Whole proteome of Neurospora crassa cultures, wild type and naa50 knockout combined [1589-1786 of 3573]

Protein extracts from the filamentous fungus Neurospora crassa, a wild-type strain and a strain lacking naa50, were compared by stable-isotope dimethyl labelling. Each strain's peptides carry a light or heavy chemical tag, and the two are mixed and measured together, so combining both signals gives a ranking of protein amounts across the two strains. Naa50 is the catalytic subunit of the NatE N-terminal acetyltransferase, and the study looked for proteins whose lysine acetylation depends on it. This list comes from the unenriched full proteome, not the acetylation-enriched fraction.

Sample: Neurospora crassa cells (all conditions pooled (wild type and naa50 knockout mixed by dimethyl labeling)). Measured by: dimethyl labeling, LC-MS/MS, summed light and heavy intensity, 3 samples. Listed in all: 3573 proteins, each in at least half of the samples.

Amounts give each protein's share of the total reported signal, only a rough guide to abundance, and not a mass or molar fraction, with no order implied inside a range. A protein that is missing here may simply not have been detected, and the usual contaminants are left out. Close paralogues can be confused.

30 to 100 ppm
acw-8 – Anchored cell wall protein 8
AIM41 – Altered inheritance of mitochondria protein 41
amph-1 – Amphiphysin-like lipid raft protein
apg-5 – Ubiquitin-like modifier-activating enzyme atg7
B13D24.010 – NADH-ubiquinone oxidoreductase 21.3 kDa subunit
B2J23.070 – Acyl-protein thioesterase 1
bcp-1 – Protein bcp-1
cdc28 – Cell division control protein 2
cdc42 – Rho-type GTPase
chz-1 – Histone H2A.Z-specific chaperone chz-1
ckb-1 – Casein kinase II subunit beta-1
cnb-1 – Calcineurin subunit B
COQ6 – Ubiquinone biosynthesis monooxygenase COQ6, mitochondrial
csn-4 – COP9 signalosome complex subunit 4
csn-5 – COP9 signalosome complex subunit 5
csn-6 – COP9 signalosome complex subunit 6
ctc-1 – FACT complex subunit ctc-1
dapB – Probable dipeptidyl-aminopeptidase B
dph-5 – Diphthine methyl ester synthase
ena-1 – Calcium-transporting ATPase 3
ero-1 – Endoplasmic reticulum oxidoreductin-1
gal-7 – Galactose-1-phosphate uridylyltransferase
hcp-1 – Two-component system protein A
mde-1 – Methylthioribulose-1-phosphate dehydratase
mek-1 – MAP kinase kinase
mic10 – MICOS complex subunit mic10
mrpl11 – Large ribosomal subunit protein uL10m
mrpl23 – Large ribosomal subunit protein uL13m
mrpl27 – Large ribosomal subunit protein mL41
mrpl36 – Large ribosomal subunit protein bL31m
mrpl37 – Large ribosomal subunit protein mL54
mrpl9 – Large ribosomal subunit protein uL3m
mrps5 – Small ribosomal subunit protein uS5m
mrps8 – Small ribosomal subunit protein uS8m
NCU00219 – DUF4045 domain-containing protein
NCU00236 – Flavoprotein oxygenase
NCU00295 – DUF1760-domain-containing protein
NCU00372 – DUF2428 domain-containing protein
NCU00424 – Spo76 protein
NCU00434 – Protein phosphatase 2C isoform beta
NCU00468 – Prephenate dehydrogenase
NCU00480 – Ubiquitin C-terminal hydrolase
NCU00518 – MGS207 protein
NCU00565 – Lipoyl synthase, mitochondrial
NCU00566 – Synaptobrevin
NCU00571 – ANK_REP_REGION domain-containing protein
NCU00590 – Putative_PNPOx domain-containing protein
NCU00598 – Thioredoxin, variant
NCU00602 – Siroheme synthase
NCU00605 – ThiF domain-containing protein
NCU00622 – Cell polarity protein
NCU00891 – Xylitol dehydrogenase
NCU01013 – Delta-aminolevulinic acid dehydratase
NCU01141 – CDP-diacylglycerol--glycerol-3-phosphate 3-phosphatidyltransferase
NCU01161 – Actin polymerization protein Bzz1
NCU01163 – GAF domain nucleotide-binding protein
NCU01171 – DNA helicase
NCU01215 – Thioesterase
NCU01255 – Mitochondrial dynamin GTPase
NCU01257 – Uncharacterized protein
NCU01323 – Structural maintenance of chromosomes protein
NCU01343 – Succinate dehydrogenase assembly factor 2, mitochondrial
NCU01348 – Agmatinase
NCU01388 – Alpha-1,2-mannosyltransferase
NCU01420 – Dienelactone hydrolase domain-containing protein
NCU01585 – Ubiquitin-like domain-containing protein
NCU01642 – Ras-GAP domain-containing protein
NCU01665 – KH domain-containing protein
NCU01857 – DEAD/DEAH box RNA helicase
NCU01861 – Short chain dehydrogenase/reductase family protein
NCU02066 – Ribosome assembly protein Noc2
NCU02098 – G/U mismatch-specific DNA glycosylase
NCU02156 – DsDNA-binding protein PDCD5
NCU02269 – Mitochondrial carnitine/acylcarnitine carrier protein
NCU02291 – Glutaryl-CoA dehydrogenase
NCU02299 – NADP-dependent leukotriene B4 12-hydroxydehydrogenase
NCU02305 – Probable hexaprenyl pyrophosphate synthase, mitochondrial
NCU02387 – Nuclear import and export protein Msn5
NCU02547 – Thioredoxin-like_fold domain-containing protein
NCU02578 – Paired amphipathic helix protein Sin3a
NCU02605 – DNA-directed RNA polymerase I/II/III subunit 10
NCU02718 – DUF3824 domain-containing protein
NCU02884 – Copper acquisition factor BIM1-like domain-containing protein
NCU02970 – Prefoldin subunit 1
NCU03033 – CCAAT-binding complex subunit HAP2
NCU03039 – U2 snRNP auxiliary factor large subunit
NCU03051 – WD domain-containing protein
NCU03065 – Mitotic control protein dis3
NCU03130 – Uncharacterized protein
NCU03135 – COX assembly mitochondrial protein
NCU03159 – 3 exoribonuclease
NCU03303 – TUG-UBL1 domain-containing protein
NCU03367 – Nulp1-pending protein
NCU03388 – Stomatin family protein
NCU03543 – Autophagy-related protein 27
NCU03556 – Peroxisomal membrane protein Pmp47
NCU03633 – Mevalonate kinase
NCU03906 – BSD domain-containing protein
NCU04007 – Nuclear pore complex subunit Nup133
NCU04040 – Putative tRNA (cytidine(32)/guanosine(34)-2-O)-methyltransferase
NCU04153 – Pseudouridine synthase
NCU04166 – Nucleolar GTP-binding protein 2
NCU04213 – Progesterone binding protein
NCU04276 – Uncharacterized protein
NCU04478 – Phospholipase D active site-containing protein
NCU04481 – Mitochondrial ATPase
NCU04606 – Pre-mRNA splicing factor, variant
NCU04655 – Abhydrolase_2 domain-containing protein
NCU04698 – Spermine/spermidine synthase
NCU05185 – Bifunctional cytochrome P450/NADPH--P450 reductase
NCU05224 – Uridine kinase
NCU05266 – KH domain-containing protein
NCU05279 – Rhodanese domain-containing protein
NCU05419 – Hydroxymethylglutaryl-CoA lyase
NCU05521 – Protein YOP1
NCU05522 – PaaI thioesterase
NCU05591 – ABC transporter CDR4
NCU05607 – DUF602 domain-containing protein
NCU05608 – Serine/threonine-protein kinase TOR
NCU06076 – DUF1748-domain-containing protein
NCU06105 – ADP-ribosylation factor-binding protein GGA1
NCU06268 – Probable vacuolar protein sorting-associated protein 16 homolog
NCU06275 – Peroxin 11C
NCU06338 – DNA topoisomerase 2, variant
NCU06372 – Ubiquitin carboxyl-terminal hydrolase
NCU06403 – NCA2-domain-containing protein
NCU06558 – D-amino-acid oxidase
NCU06688 – F-box domain-containing protein
NCU06870 – Serine palmitoyl CoA transferase subunit LcbA
NCU07010 – Inositol hexakisphosphate and diphosphoinositol-pentakisphosphate kinase
NCU07061 – Uncharacterized protein
NCU07072 – Galactose-1-phosphate uridylyltransferase
NCU07402 – Pyridoxal reductase
NCU07435 – Chitin biosynthesis protein CHS5
NCU07438 – WASP-like protein las17p
NCU07514 – Transcription factor hoxa13
NCU07546 – Multidrug resistance protein MDR
NCU07655 – Nucleoporin NUP49/NSP49
NCU07661 – SigF-like NTF2-like domain-containing protein
NCU07958 – Sporulation protein SPS19
NCU07975 – DNA repair and recombination protein RAD5B
NCU07991 – DUF292 domain-containing protein
NCU08030 – DNA-directed RNA polymerases I, II, and III subunit RPABC3
NCU08040 – NEDD8-activating enzyme E1 regulatory subunit
NCU08048 – NAD dehydrogenase
NCU08110 – Vacuolar transporter chaperone 4
NCU08354 – DUF1776-domain-containing protein
NCU08439 – Leptomycin B resistance protein pmd1
NCU08441 – Non-ribosomal peptide synthetase
NCU08549 – UDP-galactose 4-epimerase
NCU08676 – Autophagy-related protein 33
NCU08677 – Uncharacterized protein
NCU08705 – NACHT domain-containing protein
NCU09012 – Multidrug resistance-associated protein 1
NCU09024 – GMC oxidoreductase
NCU09056 – Nucleoporin NUP37
NCU09079 – Meiotically up-regulated 72 protein, variant 2
NCU09191 – Ribosome quality control complex subunit 2
NCU09352 – Far upstream element-binding protein 2
NCU09409 – Arylesterase/monooxygenase
NCU09538 – Dipeptidase
NCU09648 – Aldehyde dehydrogenase
NCU09673 – AP-2 complex subunit mu-1
NCU09841 – Phosphotyrosine protein phosphatase
NCU09892 – Prolyl-tRNA synthetase
NCU10046 – Ubiquitin conjugating enzyme Ubc8
NCU10258 – Transcription factor
NCU10777 – GMF family protein
NCU12046 – Gamma-butyrobetaine dioxygenase
NCU12152 – NmrA domain-containing protein
NCU16368 – D-ser_dehydrat domain-containing protein
NCU16402 – GFA domain-containing protein
NCU16888 – RanBD1 domain-containing protein
NCU17060 – DRAP deaminase
NCU17064 – 5-nitroimidazole antibiotic resistance protein
nuc-2 – Ankyrin repeat protein nuc-2
nuo11.5 – NADH:ubiquinone oxidoreductase 11.5kD subunit
nup-9 – Nucleoporin-9
pbn1 – Protein pbn1
pex-6 – Peroxisomal ATPase PEX6
pex11 – Peroxisomal biogenesis factor
pkac-1 – cAMP-dependent protein kinase type 3
ppi-2 – Peptidyl-prolyl cis-trans isomerase-like 2
prd-4 – Serine/threonine-protein kinase chk2
ras-2 – Protein ras-2
rgt-1 – tRNA(His) guanylyltransferase
rib-3 – GTP cyclohydrolase II
ric8 – RIC8
rna-14 – mRNA 3'-end-processing protein rna-14
rsm19 – Small ribosomal subunit protein uS19m
rtg2 – Rtg2-like protein
snx-3 – Sorting nexin-3
ssp-1 – Peptidyl-prolyl cis-trans isomerase ssp-1
stk-28 – Protein kinase domain-containing protein
tim13 – Mitochondrial import inner membrane translocase subunit tim13
tma-22 – Translation machinery-associated protein 22
yml6 – Large ribosomal subunit protein uL4m
ytm1 – Ribosome biogenesis protein ytm1